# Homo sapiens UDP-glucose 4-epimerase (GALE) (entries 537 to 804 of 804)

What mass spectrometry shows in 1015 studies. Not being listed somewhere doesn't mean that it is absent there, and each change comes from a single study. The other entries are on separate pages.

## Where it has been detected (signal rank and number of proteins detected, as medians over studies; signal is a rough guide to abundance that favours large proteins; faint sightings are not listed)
- Ewing sarcoma xenograft tumors (Homo sapiens with Mus musculus); rank 3100 of 5600 (1 study)
- double-positive cells; rank 3100 of 5800 (1 study)
- white matter; rank 3400 of 6900 (1 study)
- CA1 region of hippocampus; rank 3000 of 5300 (1 study)
- coronary artery smooth muscle cells; rank 2600 of 4000 (1 study)
- medulloblastoma; rank 3700 of 7700 (2 studies, 3400 to 4000)
- bone marrow mesenchymal stromal cells; rank 3200 of 5800 (1 study)
- SIG-M5 cells; rank 3200 of 5800 (1 study)
- brain organoids (Homo sapiens with Oropouche virus); rank 3000 of 5200 (1 study)
- right atrium; rank 3100 of 5200 (2 studies, 2800 to 3300)
- CD4+ T cells; rank 3700 of 7700 (2 studies, 2700 to 4800)
- HEK293 cells; rank 3600 of 7200 (25 studies, middle half 2600 to 4000)
- meibomian gland carcinoma cells; rank 2600 of 3800 (1 study)
- myocardium; rank 3300 of 6000 (1 study)
- pancreatic islets; rank 3200 of 5800 (2 studies, 2800 to 3600)
- peripheral blood mononuclear cells; rank 3400 of 6300 (3 studies, 3300 to 4100)
- perirhinal cortex; rank 3000 of 4900 (1 study)
- DKFZ-BT40 cells; rank 3200 of 5600 (1 study)
- heart left ventricle; rank 3500 of 6800 (2 studies, 3300 to 3800)
- fibroblasts; rank 3600 of 7000 (4 studies, 2100 to 4400)
- HEK293T cells; rank 3600 of 7100 (19 studies, middle half 2800 to 4200)
- skeletal muscle; rank 2800 of 4200 (3 studies, 970 to 3000)
- NB4 cells; rank 3000 of 4900 (2 studies, 2000 to 4000)
- GSC456 glioblastoma stem cells; rank 3600 of 7000 (1 study)
- embryoid bodies; rank 3700 of 7200 (1 study)
- intracellular in epithelial cells (Pseudomonas aeruginosa with Homo sapiens); rank 2800 of 4200 (1 study)
- bile duct; rank 3000 of 4600 (1 study)
- HAP1 cells; rank 3700 of 7100 (9 studies, middle half 3200 to 3900)
- tonsil; rank 3100 of 5000 (1 study)
- T-ALL cells; rank 3800 of 7500 (1 study)
- dentate gyrus; rank 3000 of 4900 (1 study)
- adrenal gland; rank 3600 of 6900 (2 studies, 3300 to 4000)
- UM-UC-3 cells; rank 3200 of 5200 (1 study)
- pluripotent stem cell-derived neurons; rank 2800 of 4100 (1 study)
- SK-N-BE(2)-C cells; rank 3000 of 4700 (1 study)
- MOLM-13 cells; rank 3400 of 5800 (3 studies, 1600 to 4000)
- hippocampus; rank 3200 of 5000 (2 studies, 3100 to 3200)
- craniopharyngioma; rank 3200 of 5300 (1 study)
- NB1 cells; rank 4100 of 8300 (2 studies, 3400 to 4800)
- A1847 cells; rank 3000 of 4400 (1 study)
- iPSC-derived dopaminergic neurons; rank 4200 of 8800 (1 study)
- iPSC-derived cardiomyocyte differentiation culture; rank 3000 of 4400 (1 study)
- 2-cell embryo; rank 3600 of 6100 (1 study)
- SET-2 cells; rank 3500 of 5900 (1 study)
- THP-1 cells; rank 3600 of 6000 (6 studies, 740 to 4600)
- induced pluripotent stem cells; rank 4100 of 7800 (11 studies, middle half 3300 to 4400)
- dermal fibroblasts; rank 3500 of 5700 (6 studies, 1900 to 4900)
- pluripotent stem cells; rank 3500 of 5600 (1 study)
- leukemic stem/progenitor cells; rank 4100 of 7800 (1 study)
- interventricular septum; rank 3400 of 5400 (1 study)
- ML-2 cells; rank 3600 of 5800 (1 study)
- HFFF2 cells (Homo sapiens with Human betaherpesvirus 5); rank 3900 of 6800 (1 study)
- COR-L24 cells; rank 4300 of 8500 (1 study)
- pancreatic neuroendocrine neoplasm; rank 3900 of 7000 (1 study)
- embryonic stem cells; rank 4300 of 8100 (4 studies, 3100 to 5300)
- SK-N-BE(2) cells; rank 4100 of 7600 (1 study)
- thoracic aorta; rank 4000 of 6800 (1 study)
- HFFF2 cells; rank 3900 of 6700 (1 study)
- OVCAR-3 cells; rank 4500 of 8700 (2 studies, 3600 to 5400)
- OCI-AML2 cells; rank 3800 of 6100 (1 study)
- midbrain organoids; rank 3800 of 6300 (1 study)
- neural stem cells; rank 4500 of 8400 (2 studies, 3800 to 5200)
- hippocampal graft (Homo sapiens with Mus musculus); rank 4300 of 7600 (1 study)
- KG-1a cells; rank 3800 of 6000 (1 study)
- mammary xenograft tumor (Homo sapiens with Mus musculus); rank 4600 of 8300 (1 study)
- Flp-In 293 cells; rank 4400 of 7700 (1 study)
- LX-2 cells; rank 4300 of 7300 (2 studies, 4000 to 4700)
- SEM cells; rank 4600 of 8100 (1 study)
- RS4;11 cells; rank 3900 of 5800 (1 study)
- TIG-3 cells; rank 4400 of 6700 (1 study)
- QBI-293 cells; rank 4600 of 7000 (1 study)
- NCI-H929 cells; rank 5000 of 8500 (1 study)
- OCI-Ly1 cells; rank 4900 of 7900 (1 study)
- BE(2)-C cells; rank 4800 of 7400 (1 study)
- KCNR cells; rank 5400 of 8700 (1 study)
- D283 Med cells; rank 5700 of 9600 (1 study)
- MAST109 cells; rank 5500 of 8700 (1 study)
- JJN-3 cells; rank 5500 of 8400 (1 study)
- Mast97 cells; rank 5600 of 8700 (1 study)
- T-REx-293 cells; rank 5800 of 8900 (1 study)

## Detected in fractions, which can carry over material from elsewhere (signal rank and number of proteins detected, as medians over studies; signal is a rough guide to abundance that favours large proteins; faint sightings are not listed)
- gastric mucus, mucus; rank 190 of 970 (1 study)
- HT-1197 cells, amyloid fraction; rank 290 of 1500 (1 study)
- fibroblasts, cytosol (Homo sapiens with Murine respirovirus); rank 840 of 5900 (1 study)
- MDA-MB-231 cells, cytosol; rank 720 of 4200 (1 study)
- amniotic fluid, extracellular vesicles; rank 720 of 4100 (2 studies, 720 to 730)
- HCT116 cells, cytoplasm; rank 620 of 3000 (2 studies, 580 to 660)
- MDA-MB-231 cells, sheddome supernatant; rank 570 of 2100 (1 study)
- fibroblasts, cytosol; rank 980 of 6100 (1 study)
- seminal plasma, extracellular vesicles; rank 600 of 2200 (1 study)
- PANC-1 cells, extracellular vesicles; rank 660 of 2500 (1 study)
- BEAS-2B cells, cytoplasm; rank 900 of 3800 (1 study)
- PC-3 cells, extracellular vesicles; rank 870 of 3600 (1 study)
- IMR-90 cells, insoluble fraction; rank 1300 of 7300 (1 study)
- MDA-MB-231 cells, culture medium; rank 820 of 3000 (1 study)
- bronchial epithelial cells, mucus; rank 1100 of 4000 (1 study)
- nasal epithelial cells, mucus; rank 1100 of 4000 (1 study)
- K562 cells, lysosomal insoluble fraction; rank 1000 of 3600 (1 study)
- retina, lysis buffer extract; rank 1200 of 4400 (1 study)
- K562 cells, NP-40-soluble fraction; rank 1400 of 5400 (1 study)
- engineered vascular tissue, ECM-enriched extract (guanidine); rank 1800 of 7800 (1 study)
- engineered vascular tissue, soluble extract; rank 2000 of 8100 (1 study)

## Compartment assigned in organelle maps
- cytosol; U2OS cells, NCI-H2009 cells, Flp-In 293 cells, HEK293 cells, SGBS adipocytes, SGBS preadipocytes, iNeurons, iPSC-CMs, CFBE41o- cells, A549 cells

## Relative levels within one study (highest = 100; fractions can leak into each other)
- pleura cancer cell lines 100, thyroid cancer cells 82, stomach cancer cell lines 82, large intestine cancer cell lines 82, down to soft tissue cancer cell lines 36
- HCC70 cells 100, SK-BR-3 cells 70, HCC1937 cells 53, HCC1569 cells 50, down to HCC1187 cells 35
- SUM185PE cells 100, MDA-MB-231 cells 61, MDA-MB-468 cells 56, HCC1937 cells 56, down to BT-549 cells 29
- hepatocytes 100, liver sinusoidal endothelial cells 14, Kupffer cells 5, hepatic stellate cells 2
- foreskin fibroblasts 100, embryoid bodies 64, induced pluripotent stem cells 52
- HT-29 cells 100, RKO cells 36, induced pluripotent stem cells 31
- ACHN cells 100, Caki-1 cells 60, Caki-2 cells 46, ECRF24 cells 34, down to A-498 cells 33
- HEL92.1.7 cells 100, U-937 cells 76, PL-21 cells 43, UT-7 cells 38, down to NB4 cells 10
- SK-MEL-1 cells 100, SH-4 cells 90, A375 cells 77, G-361 cells 57, down to RPMI-7951 cells 24
- TALL-104 cells 100, MOLT-16 cells 58, COG-LL-356h cells 56, LC4-1 cells 48, down to COG-LL-402h cells 19
- TT cells 100, SU.86.86 cells 54, KYSE-270 cells 43, COR-L24 cells 17
- NUGC cells 100, MKN cells 45
- iPSC-derived endothelial cells 100, HUVEC 86, induced pluripotent stem cells 16
- SK-N-AS cells 100, CAL-33 cells 69, Jurkat cells 25, HEK293T cells 8
- U2OS cells 100, HCT116 cells 87, RPE1 cells 76, HEK293T cells 16
- HepG2 cells 100, HuH-6 cells 87, HLF cells 65, PLC/PRF/5 cells 48, down to PH5CH hepatocytes 11
- SK-MEL-2 cells 100, NCI-H2030 cells 73, K562 cells 63, A431 cells 56, down to SK-MEL-147 cells 23
- AsPC-1 cells 100, HPAC cells 95, SW1990 cells 60, PANC-1 cells 52, down to MIA PaCa-2 cells 17
- HepG2 cells 100, Huh-6 cells 87, HLF cells 65, PLC/PRF/5 cells 48, down to PH5CH-LTm cells 7
- NCI-H1975 cells culture medium 100, NCI-H1437 cells culture medium 64, NCI-H23 cells culture medium 39
- JHOC-5 cells 100, SK-OV-3 cells 53, ES-2 cells 52, KURAMOCHI cells 44, down to NIH:OVCAR-3 cells 6
- gastric tumor tissue 100, gastric tumor stroma 83, gastric tumor tissue immune cells 20
- fractions of neural stem cells: cytosol 100, whole 80, nucleus 24
- K562 cells 100, NOMO-1 cells 73, MOLM-16 cells 34
- MDA-MB-231 cells 100, MCF10A cells 74, BT-549 cells 3
- fractions of MDA-MB-231 cells: small extracellular vesicles 100, motile vesicles 49, blebbisomes 45, large extracellular vesicles 31

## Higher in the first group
- primary human brain astrocytes cultured from healthy cortical tissue | SARS-CoV-2 infection vs mock | 1.5-fold (n=3)
- primary B cells isolated from human peripheral blood and cultured | EBV infection (4 days) vs uninfected | 1.6-fold (n=3)
- primary B cells isolated from human peripheral blood and cultured | EBV infection (7 days) vs uninfected | 1.5-fold (n=3)
- primary B cells isolated from human peripheral blood and cultured | EBV infection (14 days) vs uninfected | 1.9-fold (n=3)
- primary B cells isolated from human peripheral blood and cultured | EBV infection (28 days) vs uninfected | 2-fold (n=3)
- surgically resected breast tissue from patients with triple-negative breast cancer | triple-negative breast tumor vs matched adjacent non-tumor tissue | 3.2-fold (n=9)
- human Calu-3 cells | SARS-CoV-2 infection (24 h) vs mock | 2.1-fold (n=3)
- human cerebral organoids derived from stem cells | day 25 vs day 0 of differentiation | 1.3-fold (n=4)
- human cerebral organoids derived from stem cells | day 70 vs day 0 of differentiation | 1.5-fold (n=4)
- human colorectal cancer patient-derived organoid cells | IKKα knockout vs wild type | 1.6-fold (n=3)
- 10-week cortical organoids differentiated from human induced pluripotent stem cells vs human induced pluripotent stem cells (UCLiOO017-A-1 line) | cortical organoids (IDMA medium) vs undifferentiated iPSCs | 1.9-fold (n=3)
- cultured human cells (FamC set) | Torin vs DMSO | 1.4-fold (n=4)
- cultured human cells | FBL knockdown vs scrambled control, 96 h | 1.3-fold (n=3)
- adipocytes differentiated in culture from stromal vascular fraction cells of human subcutaneous adipose tissue | rosiglitazone vs solvent control | 1.7-fold (n=7)
- embryoid bodies differentiated from human HS980 embryonic stem cells vs human HS980 embryonic stem cells | embryoid body differentiation vs undifferentiated stem cells | 1.6-fold (n=3)
- esophageal biopsies from humans | Barrett's esophagus vs normal esophagus | 4.2-fold (n=5)
- esophageal epithelial biopsies from adults | eosinophilic esophagitis vs healthy control | 1.6-fold (n=10)
- microdissected parenchymal regions of pancreas from pancreatic ductal adenocarcinoma patients | neoplastic parenchyma vs histologically healthy acinar parenchyma | 3.2-fold (n=9)
- patient-derived GNS166 glioma stem cells cultured as adherent neural stem cell cultures | 5 µM FRB44 vs untreated | 1.6-fold (n=4)
- human HEK293 cells | COX6B1 knockout vs wild type | 1.8-fold (n=3)
- human HEK293 cells | ATP5F1B knockout vs wild type | 1.7-fold (n=3)
- human HEK293T cells | chronic heat stress 39 °C for 4 days vs 37 °C, Hsp90α knockout | 2.1-fold (n=3)
- human HEK293T cells | chronic heat stress 39 °C for 4 days vs 37 °C, Hsp90β knockout | 2.4-fold (n=3)
- human HEK293T cells | DMAC1 knockout vs wild type | 1.6-fold (n=3)
- CD34-positive hematopoietic stem cells from mobilized peripheral blood of healthy donors, expanded in vitro | 14 days on 2D polystyrene vs day 0 | 2.9-fold (n=4)
- CD34-positive hematopoietic stem cells from mobilized peripheral blood of healthy donors, expanded in vitro | 14 days on 3D PDMS scaffolds vs day 0 | 2.9-fold (n=4)
- human HT-1080 fibrosarcoma cells | miR-940 overexpression vs control pre-miR transfection | 1.6-fold (n=4)
- human HT29 colorectal cancer cells | PHD2 and GSTP1 double knockout vs control | 1.5-fold (n=3)
- human HT-29 colorectal adenocarcinoma cells | 25 µM mitragynine (24 h) vs DMSO vehicle | 1.7-fold (n=5)
- human imBMEP-A immortalized bone marrow erythroid progenitor cells | day 7 vs day 0 of differentiation | 2-fold (n=8)
- proliferative early-passage human IMR90 lung fibroblasts | Inflachromene (5 days) vs untreated | 1.5-fold (n=3)
- induced hepatocytes differentiated from human iPSCs in culture vs human induced pluripotent stem cells | induced hepatocytes vs iPSCs, both control | 2.8-fold (n=5)
- day-12 induced neurons derived from human H9 embryonic stem cells | ATG12 knockout vs wild type | 1.3-fold (n=3)
- human iPSC-derived cardiomyocytes | day 60 vs day 5 of maturation, cTnC D65A mutant | 1.9-fold (n=3)
- human iPSC-derived endothelial cells vs human induced pluripotent stem cells | iPSC-derived endothelial cells (day 21) vs undifferentiated iPSCs | 6.6-fold (n=3)
- human induced pluripotent stem cells differentiated into keratinocytes in culture | day 17 of differentiation vs day 0 | 6-fold (n=5)
- human KOLF2.1J iPSCs differentiated into neurons in culture | day 14 of neuronal differentiation vs undifferentiated iPSCs | 1.8-fold (n=5)
- human KOLF2.1J iPSCs differentiated into neurons in culture | day 21 of neuronal differentiation vs undifferentiated iPSCs | 1.9-fold (n=5)
- human KOLF2.1J iPSCs differentiated into neurons in culture | day 28 of neuronal differentiation vs undifferentiated iPSCs | 2.2-fold (n=5)
- human Ff-I01 iPSCs differentiated into hepatocyte-like cells in 2D culture | day 4 of differentiation vs day 0 iPSCs | 1.4-fold (n=2)
- human Ff-I01 iPSCs differentiated into hepatocyte-like cells in 2D culture | day 21 of differentiation vs day 0 iPSCs | 2.9-fold (n=3)
- human K562 cells with SNORD127 gene inactivated | PMA vs untreated, in SNORD127-inactivated cells | 1.7-fold (n=3)
- human K562 cells with SNORD98 gene inactivated | PMA vs untreated, in SNORD98-inactivated cells | 1.5-fold (n=4)
- human K562 cells with SNORD91A gene inactivated | PMA vs untreated, in SNORD91A-inactivated cells | 1.6-fold (n=4)
- lysosomes isolated by Lyso-IP from human K562 CRISPRi cells (total lysosomal extract) | ATP6V1E1 knockdown vs non-targeting control | 1.3-fold (n=3)
- fresh-frozen tumour tissue from patients with liver or bile duct cancers | hepatocellular carcinoma vs intrahepatic cholangiocarcinoma on normal liver | 9.9-fold (n=6)
- human LNCaP prostate cancer cells grown as 3D organoids in matrix | apalutamide-resistant vs parental | quantified only in Apalutamide-resistant 3D (n=4)
- human LNCaP cells grown in charcoal-stripped serum medium | 10 nM R1881 vs ethanol vehicle | 1.7-fold (n=3)
- airway cells laser-microdissected from human lung tissue sections | fibrotic honeycomb airways vs non-fibrotic control airways | 1.8-fold (n=6)
- formalin-fixed paraffin-embedded non-small cell lung cancer tissue | lung adenocarcinoma vs squamous cell carcinoma | 1.8-fold (n=14)
- monocyte-derived myeloid cells from healthy human blood donors vs monocytes from healthy human blood donors | M1 macrophages vs monocytes | 2.9-fold (n=3)
- monocyte-derived myeloid cells from healthy human blood donors vs monocytes from healthy human blood donors | M2 macrophages vs monocytes | 3.6-fold (n=3)
- human MDA-MB-231 breast cancer cells | CD44 siRNA knockdown vs control | 1.3-fold (n=3)
- human MDA-MB-231 triple-negative breast cancer cells | radioresistant vs parental (radiosensitive) | 2-fold (n=3)
- primary human monocyte-derived macrophages differentiated in vitro from blood CD14+ monocytes | M2a (M-CSF, then IL-4 and IL-13) vs M1 (GM-CSF, then LPS and IFN-γ) | quantified only in M2a (n=4)
- primary human monocyte-derived macrophages differentiated in vitro from blood CD14+ monocytes | M2c (M-CSF, then IL-10) vs M1 (GM-CSF, then LPS and IFN-γ) | quantified only in M2c (n=4)
- formalin-fixed paraffin-embedded pancreas tissue from people | acinar cell carcinoma vs normal | 2.3-fold (n=9)
- formalin-fixed paraffin-embedded pancreas tissue from people | pancreatoblastoma vs normal | 2.3-fold (n=9)
- formalin-fixed paraffin-embedded pancreas tissue from people | pancreatic ductal adenocarcinoma vs normal | 3.6-fold (n=9)
- human pancreatic ductal adenocarcinoma cells | JWJ-01-306 (5 days) vs DMSO | 1.6-fold (n=3)
- human PC-3 prostate cancer cells | β-boswellic acid (50 µM, 48 h) vs untreated | 1.6-fold (n=3)
- laser-microdissected cells from formalin-fixed prostate tissue of a patient with signet ring cell carcinoma | signet ring carcinoma cells vs non-cancerous epithelial cells | 1.8-fold (n=3)
- human ReNcell neural stem cells differentiated into neurons | day 18 vs day 0 of neuronal induction, 3D culture | 1.4-fold (n=2)
- human SH-SY5Y neuroblastoma cells | FT671 vs DMSO, undifferentiated | 2-fold (n=3)
- human SH-SY5Y neuroblastoma cells | retinoic acid in 10% FBS for 6 days vs undifferentiated | 1.5-fold (n=3)
- human SH-SY5Y neuroblastoma cells | retinoic acid then retinoic acid plus TPA in 10% FBS for 6 days vs undifferentiated | 2.3-fold (n=3)
- human SH-SY5Y neuroblastoma cells | retinoic acid in 3% FBS for 6 days vs undifferentiated | 2.1-fold (n=3)
- human SH-SY5Y neuroblastoma cells | retinoic acid then retinoic acid plus TPA in 3% FBS for 6 days vs undifferentiated | 2.4-fold (n=3)
- human SH-SY5Y neuroblastoma cells | differentiation for 10 days vs undifferentiated, wild type | 1.7-fold (n=3)
- post-mortem middle temporal lobe grey matter from human donors | early-onset Alzheimer's disease vs age-matched cognitively unimpaired younger controls | 1.7-fold (n=11)
- human THP-1 cells | Semliki Forest virus infection vs mock | 1.5-fold (n=4)
- PMA-differentiated human THP-1 macrophages vs human THP-1 cells | PMA-differentiated M0 macrophages vs undifferentiated THP-1 monocytes | 1.6-fold (n=3)
- human U2OS osteosarcoma cells | Nutlin-3a (24 h) vs DMSO, in RFX7 knock-out cells | 1.5-fold (n=10)
- human WERI-RB1 retinoblastoma cells | etoposide-resistant WERI-ETOR vs parental WERI-RB1 | 1.9-fold (n=5)

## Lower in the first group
- extracellular vesicles isolated from human amniotic fluid | term vs second trimester gestation | 1.7-fold (n=6)
- human ASC/TERT1 adipose-derived mesenchymal stem cells carrying an empty vector | osteogenic induction for 14 days vs growth medium (day 0), mock control cells | 1.7-fold (n=3)
- human ASC/TERT1 adipose-derived mesenchymal stem cells carrying a control shRNA vector | osteogenic induction for 14 days vs growth medium (day 0), control shRNA cells | 1.6-fold (n=3)
- blood plasma of children | MIS-C acute stage vs febrile viral infection | 1.8-fold (n=16)
- human BT-549 breast cancer cells vs human MCF-10A breast epithelial cells | BT-549 triple-negative breast cancer cells vs non-tumorigenic MCF-10A cells | 19-fold (n=9)
- human CRL-1620 brain cancer cells | Plasmax vs DMEM culture medium | quantified only in DMEM (n=3)
- human HCT116 colorectal cancer cells | CSC-enriched spheroids in serum-free 3D culture vs adherent parental cells in serum-containing medium | 1.9-fold (n=3)
- human FreeStyle 293-F (HEK293) suspension cells | AAV5 triple transfection (72 h) vs mock transfection | 2.3-fold (n=3)
- differentiated human HepaRG hepatocyte-like cells | middle-dose deoxynivalenol vs DMSO vehicle | 1.5-fold (n=4)
- differentiated human HepaRG hepatocyte-like cells | high-dose deoxynivalenol vs DMSO vehicle | 1.6-fold (n=4)
- hepatic progenitor cells (day 9 of differentiation) derived from human embryonic stem cells | HNF4A DNA-binding domain deletion vs wild type, at day 9 | 1.6-fold (n=4)
- human HFFF-TERT fibroblasts | MG132 (from 2 h after infection) vs no MG132, in vaccinia virus infection at 12 h | 1.3-fold (n=3)
- human HMC3 microglial cells | narciclasine (24 h) vs DMSO | 1.6-fold (n=3)
- human HT-1080 cells | NCGC-6782 (1 µM, 24 h) vs DMSO | 1.6-fold (n=4)
- H9 human embryonic stem cells differentiating into induced neurons by NGN2 induction | day 10 vs day 0 of neuronal differentiation | 1.3-fold (n=2)
- H9 human embryonic stem cells differentiating into induced neurons by NGN2 induction | day 12 vs day 0 of neuronal differentiation | 1.3-fold (n=2)
- human induced pluripotent stem cells differentiated into keratinocytes in culture | passage 0 vs day 17 of differentiation | 1.8-fold (n=5)
- liver tissue from patients with hepatocellular carcinoma | hepatocellular carcinoma tumor vs adjacent non-tumor tissue | 2-fold (n=124)
- formalin-fixed paraffin-embedded liver tissue from patients with hepatocellular carcinoma | lymphocyte-rich hepatocellular carcinoma vs adjacent normal tissue | 1.8-fold (n=13)
- immune cell-depleted cell pellets (tumor, hepatocyte and stromal cells) from liver tissue of patients with hepatocellular carcinoma | hepatocellular carcinoma tumor vs adjacent non-tumorous liver | 1.8-fold (n=29)
- RIPA-soluble protein fraction of human liver tissue | severe alcohol-related hepatitis vs healthy liver | 3.1-fold (n=11)
- RIPA-soluble protein fraction of human liver tissue | severe alcohol-related hepatitis vs alcohol-related cirrhosis | 2.2-fold (n=12)
- RIPA-insoluble protein fraction of human liver tissue | severe alcohol-related hepatitis vs healthy liver | 2.5-fold (n=11)
- RIPA-insoluble protein fraction of human liver tissue | severe alcohol-related hepatitis vs alcohol-related cirrhosis | 1.8-fold (n=11)
- early-stage non-small cell lung cancer tumours | squamous cell carcinoma vs adenocarcinoma | 1.6-fold (n=32)
- early-stage non-small cell lung cancer tumours | large cell neuroendocrine carcinoma vs adenocarcinoma | 1.6-fold (n=10)
- primary non-small cell lung tumours from patients | squamous cell carcinoma vs adenocarcinoma | 2.1-fold (n=24)
- human LX2 hepatic stellate cells | 25% cell-free amniotic fluid vs none, both with TGFb | 1.9-fold (n=3)
- human MCF7 breast cancer cells | long-term estrogen-deprived (LTED) vs parental, both serum-starved and unstimulated | 1.9-fold (n=3)
- human MCF7 breast cancer cells | tamoxifen-resistant (TAMR) vs parental, both serum-starved and unstimulated | 2.5-fold (n=3)
- human MCF7 breast cancer cells | long-term estrogen-deprived (LTED) cells in their own estrogen-free medium vs parental cells in normal medium | 1.7-fold (n=3)
- human MCF7 breast cancer cells | tamoxifen-resistant (TAMR) cells with 4-hydroxytamoxifen vs parental cells in normal medium | 2-fold (n=3)
- human MCF7 breast cancer cells | long-term estrogen deprivation vs parental regular medium | 1.8-fold (n=3)
- in vitro polarized macrophages derived from blood monocytes of healthy donors | M1 polarization (LPS + IFN-gamma) vs M2 polarization (IL-4 + IL-13) | 2.4-fold (n=3)
- human PaTu-8902 pancreatic cancer cells | 500 nM brequinar (7 days) vs DMSO | 1.6-fold (n=3)
- human RPE1 cells arrested in G1 with palbociclib | palbociclib alone (enlarged) vs palbociclib plus Torin1 for 6 days | 1.3-fold (n=3)
- human RPE1 cells arrested in G1 with palbociclib | enlarged cells vs contact-inhibited cells, both in palbociclib for 6 days | 1.4-fold (n=3)
- human U-2 OS osteosarcoma cells | 32 °C vs 37 °C in non-silencing control cells | 1.6-fold (n=4)
- human UM-Chor1 chordoma cells expressing Cas9 | TBXT-inhibiting DARPin D4 vs control DARPin E3_5, both with non-targeting sgRNA | 2-fold (n=3)
- human UM-Chor1 chordoma cells expressing Cas9 | TBXT-inhibiting DARPin D4 vs control DARPin E3_5, both with IGFBP3 knockout | 1.7-fold (n=3)

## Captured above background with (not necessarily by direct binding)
- co-immunoprecipitations from human HEK293 cells | PLPBP co-immunoprecipitation vs control IgG | quantified only in PLPBP IP (n=4)

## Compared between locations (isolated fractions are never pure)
- Homo sapiens A549 cells | late vs early endosomes, infected without amphotericin B | 1.5-fold higher (n=3)
- Homo sapiens CD4+ T cells | nucleus vs cytosol, resting cells | 6-fold lower (n=3)
- Homo sapiens CD4+ T cells | membrane/organelle fraction vs cytosol, resting cells | 3-fold lower (n=3)
- cortical brain tissue of healthy adult humans | isolated cerebral vessels vs bulk cortical tissue | 7.2-fold lower (n=4)
- conditioned medium of human DiFi colorectal cancer cells | supermeres vs extracellular vesicle pellet, 2D culture | 3.2-fold lower (n=3)
- conditioned medium of human DiFi colorectal cancer cells | supermeres vs extracellular vesicle pellet, 3D culture | 4.9-fold lower (n=3)
- Homo sapiens | fibroblasts vs iPSCs | 1.9-fold higher (n=3)
- Homo sapiens | foreskin fibroblasts vs H9 embryonic stem cells | 1.5-fold higher (n=3)
- Homo sapiens | foreskin fibroblasts vs HS980 embryonic stem cells | 1.6-fold higher (n=3)
- Homo sapiens | HCT116 vs HCT15 cells, both with BSA vehicle | 1.7-fold higher (n=6)
- Homo sapiens | hepatic stellate cells vs hepatocytes | 45-fold lower (n=3)
- Homo sapiens | HepG2 cells vs PH5CH hepatocytes | 9.3-fold higher (n=3)
- Homo sapiens | HT-29 cells vs iPSCs | 3.3-fold higher (n=3)
- Homo sapiens | HUVECs vs iPSCs | 5.6-fold higher (n=3)
- Homo sapiens | KURAMOCHI vs OVSAHO cells | 1.7-fold higher (n=6)
- Homo sapiens | KURAMOCHI vs NIHOVCAR3 cells | 7.1-fold higher (n=6)
- Homo sapiens | KURAMOCHI vs CAOV3 cells | 1.5-fold higher (n=6)
- Homo sapiens | liver sinusoidal endothelial cells vs hepatocytes | 7-fold lower (n=3)
- extracellular vesicles from human MDA-MB-231 breast cancer cells | MoVes vs small EVs | 1.9-fold lower (n=3)
- human neural stem cells | nucleus vs whole cell input | 2.7-fold lower (n=4)
- human neural stem cells | nucleus vs cytosol | 3.7-fold lower (n=4)
- Homo sapiens | ductal organoids vs exocrine tissue | 5.9-fold higher (n=2)
- Homo sapiens | islets vs exocrine tissue, non-pregnant | 1.7-fold lower (n=6)
- Homo sapiens | stroma vs tumor epithelium | 1.5-fold lower (n=15)
- Homo sapiens trophectoderm stem cells | extracellular vesicles vs whole cell lysate | 2.1-fold higher (n=6)